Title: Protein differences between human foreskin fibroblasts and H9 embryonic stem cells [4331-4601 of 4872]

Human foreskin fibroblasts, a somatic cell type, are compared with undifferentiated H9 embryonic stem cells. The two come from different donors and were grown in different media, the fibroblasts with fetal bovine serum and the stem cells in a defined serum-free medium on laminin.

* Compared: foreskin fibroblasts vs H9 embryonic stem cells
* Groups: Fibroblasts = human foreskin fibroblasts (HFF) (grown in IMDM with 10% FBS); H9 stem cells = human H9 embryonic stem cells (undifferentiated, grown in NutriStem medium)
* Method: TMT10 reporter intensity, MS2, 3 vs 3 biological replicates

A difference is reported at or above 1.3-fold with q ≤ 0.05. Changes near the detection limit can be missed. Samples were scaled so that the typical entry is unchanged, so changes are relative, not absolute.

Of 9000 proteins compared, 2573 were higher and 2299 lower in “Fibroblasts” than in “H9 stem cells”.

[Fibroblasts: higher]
* TRIM5 – Tripartite motif-containing protein 5	1.4×, 3/3 agree
* CPAMD8 – C3 and PZP-like alpha-2-macroglobulin domain-containing protein 8	1.4×, 3/3 agree
* AP2A2 – AP-2 complex subunit alpha-2	1.4×, 3/3 agree
* USP3 – Ubiquitin carboxyl-terminal hydrolase 3	1.4×, 3/3 agree
* DAD1 – Dolichyl-diphosphooligosaccharide--protein glycosyltransferase subunit DAD1	1.4×, 3/3 agree
* DIP2A – Disco-interacting protein 2 homolog A	1.4×, 3/3 agree
* DDX60 – Probable ATP-dependent RNA helicase DDX60	1.4×, 3/3 agree
* FLOT1 – Flotillin-1	1.4×, 3/3 agree
* AKAP10 – A-kinase anchor protein 10, mitochondrial	1.4×, 3/3 agree
* RNF11 – RING finger protein 11	1.4×, 3/3 agree
* ZFPM1 – Zinc finger protein ZFPM1	1.4×, 3/3 agree
* LRCH3 – DISP complex protein LRCH3	1.4×, 3/3 agree
* PIK3R2 – Phosphatidylinositol 3-kinase regulatory subunit beta	1.4×, 3/3 agree
* RCAN3 – Calcipressin-3	1.4×, 3/3 agree
* C8orf33 – UPF0488 protein C8orf33	1.4×, 3/3 agree
* PTPN1 – Tyrosine-protein phosphatase non-receptor type 1	1.4×, 3/3 agree
* FAHD2A – Oxaloacetate tautomerase FAHD2A, mitochondrial	1.4×, 3/3 agree
* GPX4 – Phospholipid hydroperoxide glutathione peroxidase GPX4	1.4×, 3/3 agree
* EMC7 – Endoplasmic reticulum membrane protein complex subunit 7	1.4×, 3/3 agree
* CASP10 – Caspase-10	1.4×, 3/3 agree
* EXOC2 – Exocyst complex component 2	1.4×, 3/3 agree
* COPRS – Coordinator of PRMT5 and differentiation stimulator	1.4×, 3/3 agree
* LYPLAL1 – Lysophospholipase-like protein 1	1.4×, 3/3 agree
* ACAT1 – Acetyl-CoA acetyltransferase, mitochondrial	1.4×, 3/3 agree
* PKNOX1 – Homeobox protein PKNOX1	1.4×, 3/3 agree
* URGCP – Up-regulator of cell proliferation	1.4×, 3/3 agree
* VAPA – Vesicle-associated membrane protein-associated protein A	1.4×, 3/3 agree
* NRIP1 – Nuclear receptor-interacting protein 1	1.4×, 3/3 agree
* DNAJC6 – Auxilin	1.4×, 3/3 agree
* PLGRKT – Plasminogen receptor (KT)	1.4×, 3/3 agree
* ZNF620 – Zinc finger protein 620	1.4×, 3/3 agree
* BROX – BRO1 domain-containing protein BROX	1.4×, 3/3 agree
* SLC31A1 – High affinity copper uptake protein 1	1.4×, 3/3 agree
* SEC24C – Protein transport protein Sec24C	1.4×, 3/3 agree
* CLPP – ATP-dependent Clp protease proteolytic subunit, mitochondrial	1.4×, 3/3 agree
* MYO18A – Unconventional myosin-XVIIIa	1.4×, 3/3 agree
* NAB2 – NGFI-A-binding protein 2	1.4×, 3/3 agree
* ARHGEF1 – Rho guanine nucleotide exchange factor 1	1.4×, 3/3 agree
* GCAT – 2-amino-3-ketobutyrate coenzyme A ligase, mitochondrial	1.4×, 3/3 agree
* PGLS – 6-phosphogluconolactonase	1.4×, 3/3 agree
* SCRN1 – Secernin-1	1.4×, 3/3 agree
* NACAD – NAC-alpha domain-containing protein 1	1.4×, 3/3 agree
* TWSG1 – Twisted gastrulation protein homolog 1	1.4×, 3/3 agree
* APMAP – Adipocyte plasma membrane-associated protein	1.4×, 3/3 agree
* GALK1 – Galactokinase	1.4×, 3/3 agree
* CDC42BPB – Serine/threonine-protein kinase MRCK beta	1.4×, 3/3 agree
* FBN2 – Fibrillin-2	1.4×, 3/3 agree
* HLCS – Biotin--protein ligase	1.4×, 3/3 agree
* TGOLN2 – Trans-Golgi network integral membrane protein 2	1.4×, 3/3 agree
* GOLGB1 – Golgin subfamily B member 1	1.4×, 3/3 agree
* MBTPS2 – Membrane-bound transcription factor site-2 protease	1.4×, 3/3 agree
* ACSF2 – Medium-chain acyl-CoA ligase ACSF2, mitochondrial	1.4×, 3/3 agree
* CD276 – CD276 antigen	1.4×, 3/3 agree
* ANP32B – Acidic leucine-rich nuclear phosphoprotein 32 family member B	1.4×, 3/3 agree
* LAMTOR5 – Ragulator complex protein LAMTOR5	1.4×, 3/3 agree
* HADHA – Trifunctional enzyme subunit alpha, mitochondrial	1.4×, 3/3 agree
* ORMDL2 – ORM1-like protein 2	1.4×, 3/3 agree
* PACS2 – Phosphofurin acidic cluster sorting protein 2	1.4×, 3/3 agree
* CARMIL2 – Capping protein, Arp2/3 and myosin-I linker protein 2	1.4×, 3/3 agree
* GORASP2 – Golgi reassembly-stacking protein 2	1.4×, 3/3 agree
* BABAM2 – BRISC and BRCA1-A complex member 2	1.4×, 3/3 agree
* MICAL3 – [F-actin]-monooxygenase MICAL3	1.4×, 3/3 agree
* COMMD3-BMI1 – Polycomb complex protein BMI-1	1.4×, 3/3 agree
* KXD1 – KxDL motif-containing protein 1	1.4×, 3/3 agree
* EHBP1 – EH domain-binding protein 1	1.4×, 3/3 agree
* CENPL – Centromere protein L	1.4×, 3/3 agree
* DNAJC1 – DnaJ homolog subfamily C member 1	1.4×, 3/3 agree
* GOLGA5 – Golgin subfamily A member 5	1.4×, 3/3 agree
* NCOA6 – Nuclear receptor coactivator 6	1.4×, 3/3 agree
* CYGB – Cytoglobin	1.4×, 3/3 agree
* SOCS6 – Suppressor of cytokine signaling 6	1.4×, 3/3 agree
* PIGX – GPI alpha-1,4-mannosyltransferase I, stabilizing subunit	1.4×, 3/3 agree
* DLGAP4 – Disks large-associated protein 4	1.4×, 3/3 agree
* IFT46 – Intraflagellar transport protein 46 homolog	1.4×, 3/3 agree
* GPAA1 – GPI-anchor transamidase component GPAA1	1.4×, 3/3 agree
* LRRC57 – Leucine-rich repeat-containing protein 57	1.4×, 3/3 agree
* AKT2 – RAC-beta serine/threonine-protein kinase	1.4×, 3/3 agree
* MAGT1 – Dolichyl-diphosphooligosaccharide--protein glycosyltransferase subunit MAGT1	1.4×, 3/3 agree
* C5orf22 – UPF0489 protein C5orf22	1.4×, 3/3 agree
* GPCPD1 – Glycerophosphocholine phosphodiesterase GPCPD1	1.4×, 3/3 agree
* CLCN3 – H(+)/Cl(-) exchange transporter 3	1.4×, 3/3 agree
* TM9SF4 – Transmembrane 9 superfamily member 4	1.4×, 3/3 agree
* CAPZA2 – F-actin-capping protein subunit alpha-2	1.4×, 3/3 agree
* CLDND1 – Claudin domain-containing protein 1	1.4×, 3/3 agree
* RABEPK – Rab9 effector protein with kelch motifs	1.4×, 3/3 agree
* HIF1A – Hypoxia-inducible factor 1-alpha	1.4×, 3/3 agree
* C9orf40 – Uncharacterized protein C9orf40	1.4×, 3/3 agree
* NANP – N-acylneuraminate-9-phosphatase	1.4×, 3/3 agree
* PDZD8 – PDZ domain-containing protein 8	1.4×, 3/3 agree
* UBXN2A – UBX domain-containing protein 2A	1.4×, 3/3 agree
* TRIM21 – E3 ubiquitin-protein ligase TRIM21	1.4×, 3/3 agree
* DTNBP1 – Dysbindin	1.4×, 3/3 agree
* PRELP – Prolargin	1.4×, 3/3 agree
* PLEK2 – Pleckstrin-2	1.4×, 3/3 agree
* DNM1 – Dynamin-1	1.4×, 3/3 agree
* FERMT2 – Fermitin family homolog 2	1.4×, 3/3 agree
* DHRSX – Polyprenol dehydrogenase	1.4×, 3/3 agree
* TMEM237 – Transmembrane protein 237	1.4×, 3/3 agree
* ARLN – Sarcoplasmic/endoplasmic reticulum calcium ATPase regulator ARLN	1.4×, 3/3 agree
* TRAPPC3 – Trafficking protein particle complex subunit 3	1.4×, 3/3 agree
* ZNF407 – Zinc finger protein 407	1.4×, 3/3 agree
* CEP250 – Centrosome-associated protein CEP250	1.4×, 3/3 agree
* EFNB2 – Ephrin-B2	1.4×, 3/3 agree
* SBF1 – Myotubularin-related protein 5	1.4×, 3/3 agree
* PDZRN3 – E3 ubiquitin-protein ligase PDZRN3	1.4×, 3/3 agree
* SELENOO – Protein adenylyltransferase SelO, mitochondrial	1.4×, 3/3 agree
* CANX – Calnexin	1.4×, 3/3 agree
* TSR2 – Pre-rRNA-processing protein TSR2 homolog	1.4×, 3/3 agree
* ERLIN1 – Erlin-1	1.4×, 3/3 agree
* SCYL1 – N-terminal kinase-like protein	1.4×, 3/3 agree
* PTP4A1 – Protein tyrosine phosphatase type IVA 1	1.4×, 3/3 agree
* PCYT2 – Ethanolamine-phosphate cytidylyltransferase	1.4×, 3/3 agree
* GPAM – Glycerol-3-phosphate acyltransferase 1, mitochondrial	1.4×, 3/3 agree
* BTN2A1 – Butyrophilin subfamily 2 member A1	1.4×, 3/3 agree
* SIDT2 – SID1 transmembrane family member 2	1.4×, 3/3 agree
* UBE2G2 – Ubiquitin-conjugating enzyme E2 G2	1.4×, 3/3 agree
* COL22A1 – Collagen alpha-1(XXII) chain	1.4×, 3/3 agree
* MYH11 – Myosin-11	1.4×, 3/3 agree
* SNX6 – Sorting nexin-6	1.4×, 3/3 agree
* SEPTIN9 – Septin-9	1.4×, 3/3 agree
* SEC24B – Protein transport protein Sec24B	1.4×, 3/3 agree
* SEPTIN2 – Septin-2	1.4×, 3/3 agree
* DLST – Dihydrolipoyllysine-residue succinyltransferase component of 2-oxoglutarate dehydrogenase complex, mitochondrial	1.4×, 3/3 agree
* FAM3A – Protein FAM3A	1.4×, 3/3 agree
* ALG5 – Dolichyl-phosphate beta-glucosyltransferase	1.4×, 3/3 agree
* FARP2 – FERM, ARHGEF and pleckstrin domain-containing protein 2	1.4×, 3/3 agree
* ARNT2 – Aryl hydrocarbon receptor nuclear translocator 2	1.4×, 3/3 agree
* LAMA2 – Laminin subunit alpha-2	1.4×, 3/3 agree
* CDIPT – CDP-diacylglycerol--inositol 3-phosphatidyltransferase	1.4×, 3/3 agree
* MAP7D3 – MAP7 domain-containing protein 3	1.4×, 3/3 agree
* COG7 – Conserved oligomeric Golgi complex subunit 7	1.4×, 3/3 agree
* CDC42EP5 – Cdc42 effector protein 5	1.4×, 3/3 agree
* BCL7B – B-cell CLL/lymphoma 7 protein family member B	1.4×, 3/3 agree
* AP1B1 – AP-1 complex subunit beta-1	1.4×, 3/3 agree
* KANK4 – KN motif and ankyrin repeat domain-containing protein 4	1.4×, 3/3 agree
* LACTB2 – Endoribonuclease LACTB2	1.4×, 3/3 agree
* SIGLEC16/SIGLEC11 – Sialic acid-binding Ig-like lectin 16	1.4×, 3/3 agree

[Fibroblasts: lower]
* PROSER1 – Proline and serine-rich protein 1	1.3×, 3/3 agree
* GALNT16 – Polypeptide N-acetylgalactosaminyltransferase 16	1.3×, 3/3 agree
* HTATIP2 – Protein HTATIP2	1.3×, 3/3 agree
* HAUS3 – HAUS augmin-like complex subunit 3	1.3×, 3/3 agree
* TBC1D16 – TBC1 domain family member 16	1.3×, 3/3 agree
* CCDC106 – Coiled-coil domain-containing protein 106	1.3×, 3/3 agree
* HLTF – Helicase-like transcription factor	1.3×, 3/3 agree
* SMC6 – Structural maintenance of chromosomes protein 6	1.3×, 3/3 agree
* ABCE1 – ATP-binding cassette sub-family E member 1	1.3×, 3/3 agree
* ALDH3A2 – Aldehyde dehydrogenase family 3 member A2	1.3×, 3/3 agree
* CENPI – Centromere protein I	1.3×, 3/3 agree
* USP19 – Ubiquitin carboxyl-terminal hydrolase	1.3×, 3/3 agree
* EWSR1 – RNA-binding protein EWS	1.3×, 3/3 agree
* DNAJC8 – DnaJ homolog subfamily C member 8	1.3×, 3/3 agree
* RNFT2 – E3 ubiquitin-protein ligase RNFT2	1.3×, 3/3 agree
* TRA2A – Transformer-2 protein homolog alpha	1.3×, 3/3 agree
* NOSIP – Nitric oxide synthase-interacting protein	1.3×, 3/3 agree
* ARFIP2 – Arfaptin-2	1.3×, 3/3 agree
* LRIG2 – Leucine-rich repeats and immunoglobulin-like domains protein 2	1.3×, 3/3 agree
* GAN – Gigaxonin	1.3×, 3/3 agree
* SLC39A1 – Zinc transporter ZIP1	1.3×, 3/3 agree
* CPSF4 – Cleavage and polyadenylation specificity factor subunit 4	1.3×, 3/3 agree
* PRKAG2 – 5'-AMP-activated protein kinase subunit gamma-2	1.3×, 3/3 agree
* USP36 – Ubiquitin carboxyl-terminal hydrolase 36	1.3×, 3/3 agree
* WIZ – WIZ zinc finger	1.3×, 3/3 agree
* CENPS – Centromere protein S	1.3×, 3/3 agree
* RBM28 – RNA-binding protein 28	1.3×, 3/3 agree
* PARD6G – Partitioning defective 6 homolog gamma	1.3×, 3/3 agree
* REEP4 – Receptor expression-enhancing protein 4	1.3×, 3/3 agree
* IPMK – Inositol polyphosphate multikinase	1.3×, 3/3 agree
* ZDHHC13 – Palmitoyltransferase ZDHHC13	1.3×, 3/3 agree
* PJA1 – E3 ubiquitin-protein ligase Praja-1	1.3×, 3/3 agree
* ZNF777 – Zinc finger protein 777	1.3×, 3/3 agree
* LSS – Lanosterol synthase	1.3×, 3/3 agree
* METTL14 – N(6)-adenosine-methyltransferase non-catalytic subunit METTL14	1.3×, 3/3 agree
* KANSL2 – KAT8 regulatory NSL complex subunit 2	1.3×, 3/3 agree
* SNRPC – U1 small nuclear ribonucleoprotein C	1.3×, 3/3 agree
* LLGL1 – Lethal(2) giant larvae protein homolog 1	1.3×, 3/3 agree
* CDC5L – Cell division cycle 5-like protein	1.3×, 3/3 agree
* PPP2R1B – Serine/threonine-protein phosphatase 2A 65 kDa regulatory subunit A beta isoform	1.3×, 3/3 agree
* ZNF554 – Zinc finger protein 554	1.3×, 3/3 agree
* PDK1 – [Pyruvate dehydrogenase (acetyl-transferring)] kinase isozyme 1, mitochondrial	1.3×, 3/3 agree
* ATPAF1 – ATP synthase mitochondrial F1 complex assembly factor 1	1.3×, 3/3 agree
* GATAD2A – Transcriptional repressor p66-alpha	1.3×, 3/3 agree
* BCL9 – B-cell CLL/lymphoma 9 protein	1.3×, 3/3 agree
* MSL3 – MSL complex subunit 3	1.3×, 3/3 agree
* NEPRO – Nucleolus and neural progenitor protein	1.3×, 3/3 agree
* EFTUD2 – 116 kDa U5 small nuclear ribonucleoprotein component	1.3×, 3/3 agree
* CCAR2 – Cell cycle and apoptosis regulator protein 2	1.3×, 3/3 agree
* AGPAT4 – 1-acyl-sn-glycerol-3-phosphate acyltransferase delta	1.3×, 3/3 agree
* IPO5 – Importin-5	1.3×, 3/3 agree
* SFSWAP – Splicing factor, suppressor of white-apricot homolog	1.3×, 3/3 agree
* TRMT44 – Probable tRNA (uracil-O(2)-)-methyltransferase	1.3×, 3/3 agree
* WDR89 – WD repeat-containing protein 89	1.3×, 3/3 agree
* PARN – Poly(A)-specific ribonuclease PARN	1.3×, 3/3 agree
* MYBBP1A – Myb-binding protein 1A	1.3×, 3/3 agree
* PLD2 – Phospholipase D2	1.3×, 3/3 agree
* PLEKHG4B – Pleckstrin homology domain-containing family G member 4B	1.3×, 3/3 agree
* MCMBP – Mini-chromosome maintenance complex-binding protein	1.3×, 3/3 agree
* NUF2 – Kinetochore protein Nuf2	1.3×, 3/3 agree
* RLF – Zinc finger protein Rlf	1.3×, 3/3 agree
* AIMP2 – Aminoacyl tRNA synthase complex-interacting multifunctional protein 2	1.3×, 3/3 agree
* LINGO1 – Leucine-rich repeat and immunoglobulin-like domain-containing nogo receptor-interacting protein 1	1.3×, 3/3 agree
* MRPS25 – Small ribosomal subunit protein mS25	1.3×, 3/3 agree
* SMAP – Small acidic protein	1.3×, 3/3 agree
* HDDC2 – 5'-deoxynucleotidase HDDC2	1.3×, 3/3 agree
* APBA3 – Amyloid-beta A4 precursor protein-binding family A member 3	1.3×, 3/3 agree
* NOP10 – H/ACA ribonucleoprotein complex subunit 3	1.3×, 3/3 agree
* TBL3 – Transducin beta-like protein 3	1.3×, 3/3 agree
* FOXRED2 – FAD-dependent oxidoreductase domain-containing protein 2	1.3×, 3/3 agree
* NSUN2 – RNA cytosine C(5)-methyltransferase NSUN2	1.3×, 3/3 agree
* MIF – Macrophage migration inhibitory factor	1.3×, 3/3 agree
* ISOC2 – Isochorismatase domain-containing protein 2	1.3×, 3/3 agree
* SERPINA3 – Alpha-1-antichymotrypsin	1.3×, 3/3 agree
* UQCC2 – Ubiquinol-cytochrome c reductase complex assembly factor 2	1.3×, 3/3 agree
* PABPC4 – Polyadenylate-binding protein 4	1.3×, 3/3 agree
* HSD17B4 – Peroxisomal multifunctional enzyme type 2	1.3×, 3/3 agree
* BSCL2 – Seipin	1.3×, 3/3 agree
* FBXL7 – F-box/LRR-repeat protein 7	1.3×, 3/3 agree
* POLR3C – DNA-directed RNA polymerase III subunit RPC3	1.3×, 3/3 agree
* MAU2 – MAU2 chromatid cohesion factor homolog	1.3×, 3/3 agree
* SERF2 – Small EDRK-rich factor 2	1.3×, 3/3 agree
* PGGHG – Protein-glucosylgalactosylhydroxylysine glucosidase	1.3×, 3/3 agree
* NDRG2 – Protein NDRG2	1.3×, 3/3 agree
* N4BP1 – NEDD4-binding protein 1	1.3×, 3/3 agree
* ZNF670 – Zinc finger protein 670	1.3×, 3/3 agree
* KBTBD8 – Kelch repeat and BTB domain-containing protein 8	1.3×, 3/3 agree
* GINS1 – DNA replication complex GINS protein PSF1	1.3×, 3/3 agree
* ZC3HC1 – Zinc finger C3HC-type protein 1	1.3×, 3/3 agree
* MRE11 – Double-strand break repair protein MRE11	1.3×, 3/3 agree
* BANF1 – Barrier-to-autointegration factor	1.3×, 3/3 agree
* ILF3 – Interleukin enhancer-binding factor 3	1.3×, 3/3 agree
* PCGF6 – Polycomb group RING finger protein 6	1.3×, 3/3 agree
* PARS2 – Probable proline--tRNA ligase, mitochondrial	1.3×, 3/3 agree
* KNTC1 – Kinetochore-associated protein 1	1.3×, 3/3 agree
* CNOT2 – CCR4-NOT transcription complex subunit 2	1.3×, 3/3 agree
* PDHB – Pyruvate dehydrogenase E1 component subunit beta, mitochondrial	1.3×, 3/3 agree
* CPSF6 – Cleavage and polyadenylation specificity factor subunit 6	1.3×, 3/3 agree
* CYRIA – CYFIP-related Rac1 interactor A	1.3×, 3/3 agree
* MRPL15 – Large ribosomal subunit protein uL15m	1.3×, 3/3 agree
* TXNDC17 – Thioredoxin domain-containing protein 17	1.3×, 3/3 agree
* KMT2D – Histone-lysine N-methyltransferase 2D	1.3×, 3/3 agree
* SERBP1 – SERPINE1 mRNA-binding protein 1	1.3×, 3/3 agree
* CNOT10 – CCR4-NOT transcription complex subunit 10	1.3×, 3/3 agree
* EEF1AKMT4/EEF1AKMT4-ECE2 – EEF1A lysine methyltransferase 4	1.3×, 3/3 agree
* LSM12 – Protein LSM12	1.3×, 3/3 agree
* SDC2 – Syndecan-2	1.3×, 3/3 agree
* CNOT1 – CCR4-NOT transcription complex subunit 1	1.3×, 3/3 agree
* CLPB – Mitochondrial disaggregase	1.3×, 3/3 agree
* MGA – MAX gene-associated protein	1.3×, 3/3 agree
* POLG – DNA polymerase subunit gamma-1	1.3×, 3/3 agree
* ASTE1 – Single-strand DNA endonuclease ASTE1	1.3×, 3/3 agree
* THUMPD3 – tRNA (guanine(6)-N(2))-methyltransferase THUMP3	1.3×, 3/3 agree
* CD2BP2 – CD2 antigen cytoplasmic tail-binding protein 2	1.3×, 3/3 agree
* WDR25 – WD repeat-containing protein 25	1.3×, 3/3 agree
* AS3MT – Arsenite methyltransferase	1.3×, 3/3 agree
* ANK1 – Ankyrin-1	1.3×, 3/3 agree
* PLCG2 – 1-phosphatidylinositol 4,5-bisphosphate phosphodiesterase gamma-2	1.3×, 3/3 agree
* CNNM2 – Metal transporter CNNM2	1.3×, 3/3 agree
* MRPL47 – Large ribosomal subunit protein uL29m	1.3×, 3/3 agree
* MAP7D2 – MAP7 domain-containing protein 2	1.3×, 3/3 agree
* TRMT1L – tRNA (guanine(27)-N(2))-dimethyltransferase	1.3×, 3/3 agree
* UTP3 – Something about silencing protein 10	1.3×, 3/3 agree
* STIP1 – Stress-induced-phosphoprotein 1	1.3×, 3/3 agree
* PPP2R2A – Serine/threonine-protein phosphatase 2A 55 kDa regulatory subunit B alpha isoform	1.3×, 3/3 agree
* CCNH – Cyclin-H	1.3×, 3/3 agree
* PAN3 – PAN2-PAN3 deadenylation complex subunit PAN3	1.3×, 3/3 agree
* IRF6 – Interferon regulatory factor 6	1.3×, 3/3 agree
* IMP3 – U3 small nucleolar ribonucleoprotein protein IMP3	1.3×, 3/3 agree
* AUH – Methylglutaconyl-CoA hydratase, mitochondrial	1.3×, 3/3 agree
* PIK3C2A – Phosphatidylinositol 4-phosphate 3-kinase C2 domain-containing subunit alpha	1.3×, 3/3 agree
* NDUFAF1 – Complex I intermediate-associated protein 30, mitochondrial	1.3×, 3/3 agree
* DHX8 – ATP-dependent RNA helicase DHX8	1.3×, 3/3 agree
* TKT – Transketolase	1.3×, 3/3 agree